Homo sapiens DOCK3 – Dedicator of cytokinesis protein 3 [Q8IZD9]

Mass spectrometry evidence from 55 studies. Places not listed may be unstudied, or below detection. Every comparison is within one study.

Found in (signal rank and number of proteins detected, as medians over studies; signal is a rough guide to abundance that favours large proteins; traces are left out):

  white matter — no. 860 of 6900 (1 study)
  IMR-32 cells — no. 620 of 3200 (1 study)
  prefrontal cortex — no. 1100 of 8500 (1 study)
  iPSC-derived cortical neurons — no. 870 of 4600 (1 study)
  perirhinal cortex — no. 1300 of 4900 (1 study)
  CA1 region of hippocampus — no. 1300 of 5300 (1 study)
  entorhinal cortex — no. 1500 of 4800 (1 study)
  iPSC-derived neurons — no. 2500 of 6900 (3 studies, 2200 to 4100)
  premotor cortex — no. 1900 of 3700 (1 study)
  substantia nigra — no. 2300 of 5200 (1 study)
  sensorimotor cortex — no. 1900 of 3200 (1 study)
  Purkinje cells — no. 1900 of 3400 (1 study)
  middle temporal gyrus — no. 1900 of 3200 (1 study)
  cerebral cortex — no. 2500 of 5500 (5 studies, 1900 to 4300)
  temporal cortex — no. 2400 of 4800 (2 studies, 2300 to 2500)
  induced neurons — no. 3100 of 7600 (3 studies, 1700 to 4000)
  dentate gyrus — no. 2500 of 4900 (1 study)
  frontal cortex — no. 2800 of 5100 (2 studies, 1300 to 4200)
  hippocampal graft (Homo sapiens with Mus musculus) — no. 3500 of 7600 (1 study)
  hippocampus — no. 2800 of 4800 (3 studies, 1200 to 3100)
  iPSC-derived neural cells — no. 3800 of 8300 (1 study)
  temporal lobe — no. 2600 of 3800 (1 study)
  brain — no. 3100 of 5100 (3 studies, 2400 to 3500)
  induced pluripotent stem cells — no. 4000 of 8000 (2 studies, 3900 to 4100)
  iPSC-derived neuronal cells — no. 3900 of 7600 (1 study)
  iPSC-derived dopaminergic neurons — no. 4500 of 8800 (1 study)
  cerebral organoids — no. 3800 of 6100 (2 studies, 3300 to 4300)
  differentiated neural progenitor cells — no. 3800 of 5900 (1 study)
  iPSC-derived macrophages — no. 4800 of 9100 (1 study)
  iPSC-derived retinal pigment epithelium — no. 4600 of 7600 (1 study)
  HEK293T cells — no. 5000 of 8100 (2 studies, 4800 to 5200)
  embryonic stem cells — no. 5500 of 8900 (1 study)
  foreskin fibroblasts — no. 5900 of 8800 (1 study)
  embryoid bodies — no. 5900 of 8900 (1 study)
  medulloblastoma — no. 5700 of 8200 (1 study)
  medulloblastoma tumor — no. 5800 of 8300 (1 study)

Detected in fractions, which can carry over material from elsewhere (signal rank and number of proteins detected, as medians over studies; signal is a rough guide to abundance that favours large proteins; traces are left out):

  angular gyrus, sarkosyl-insoluble fraction — no. 500 of 7500 (1 study)
  brain white matter, myelin — no. 580 of 4600 (1 study)
  cerebral cortex, synaptoneurosomes — no. 1000 of 5400 (1 study)

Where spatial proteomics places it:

  cytosol — iNeurons

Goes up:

  cortical organoids (IDMA medium) vs undifferentiated iPSCs — 10-week cortical organoids differentiated from human induced pluripotent stem cells vs human induced pluripotent stem cells (UCLiOO017-A-1 line) — quantified only in IDMA organoid (n=3)
  cortical organoids (BrainPhys medium) vs undifferentiated iPSCs — 10-week cortical organoids differentiated from human induced pluripotent stem cells vs human induced pluripotent stem cells (UCLiOO017-A-1 line) — quantified only in BrainPhys organoid (n=3)
  Ngn2-induced neurons (18 days) vs hiPSCs — human hiPSC-derived Ngn2-induced neurons vs human hiPSCs — 5.1× (n=2)
  day 4 vs day 0 of neuronal differentiation — H9 human embryonic stem cells differentiating into induced neurons by NGN2 induction — 1.6× (n=2)
  day 6 vs day 0 of neuronal differentiation — H9 human embryonic stem cells differentiating into induced neurons by NGN2 induction — 2.4× (n=2)
  day 8 vs day 0 of neuronal differentiation — H9 human embryonic stem cells differentiating into induced neurons by NGN2 induction — 3.9× (n=2)
  day 10 vs day 0 of neuronal differentiation — H9 human embryonic stem cells differentiating into induced neurons by NGN2 induction — 4.4× (n=2)
  day 12 vs day 0 of neuronal differentiation — H9 human embryonic stem cells differentiating into induced neurons by NGN2 induction — 4.8× (n=2)
  9 days of differentiation vs undifferentiated iPSCs — human iPSC-derived NGN2-induced glial-free excitatory neurons (igNeurons) differentiated from iPSCs — quantified only in Day 9 (n=3)
  day 40 neurons vs undifferentiated iPSCs — human iPSC-derived NGN2-induced glial-free excitatory neurons (igNeurons) differentiated from iPSCs — quantified only in Day 40 (n=3)
  day 7 of neuronal induction vs undifferentiated iPSCs — human iPSC-derived cells carrying doxycycline-inducible NGN2, cultured feeder-free — 5.2× (n=3)
  day 14 of neuronal induction vs undifferentiated iPSCs — human iPSC-derived cells carrying doxycycline-inducible NGN2, cultured feeder-free — 5.6× (n=3)

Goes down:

  SARS-CoV-2 infection vs mock — primary human brain astrocytes cultured from healthy cortical tissue — 2.2× (n=3)
  HIV-1 and SARS-CoV-2 co-infection vs mock — primary human brain astrocytes cultured from healthy cortical tissue — 2.6× (n=3)
  eosinophilic esophagitis vs healthy control — esophageal epithelial biopsies from adults — 1.5× (n=10)
  day 1 vs day 0 of neuronal differentiation — H9 human embryonic stem cells differentiating into induced neurons by NGN2 induction — 1.7× (n=2)
  day 3 of neuronal differentiation vs undifferentiated iPSCs — human KOLF2.1J iPSCs differentiated into neurons in culture — 4.2× (n=5)
  day 7 of neuronal differentiation vs undifferentiated iPSCs — human KOLF2.1J iPSCs differentiated into neurons in culture — 3× (n=5)
  CTCF degradation by IAA (24 h) vs untreated — human SEM B-cell acute lymphoblastic leukemia cells carrying an auxin-inducible degron on CTCF — 1.3× (n=3)

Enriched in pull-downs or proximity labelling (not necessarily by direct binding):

  IL-23alpha co-IP vs empty vector, both UV-irradiated — co-immunoprecipitates from transfected human cells — 3.5× (n=3)
  PRICKLE3 miniTurboID vs miniTurboID alone — streptavidin pull-downs of biotinylated proteins from human HEK293 T-REx cells expressing miniTurboID-V5 — 4.2× (n=5)

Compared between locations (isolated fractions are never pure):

  immortalized HCMEC/D3 cells vs primary HBMVEC — Homo sapiens — 2.8× lower (n=3)

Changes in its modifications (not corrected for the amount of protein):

  S1768 phosphorylation (Q8IZD9): 4 days vs 0 min of differentiation — human pluripotent stem cells differentiating into cerebral organoids — 2.2× higher (n=4)
  S1768 phosphorylation (Q8IZD9): 8 days vs 0 min of differentiation — human pluripotent stem cells differentiating into cerebral organoids — 3.1× higher (n=4)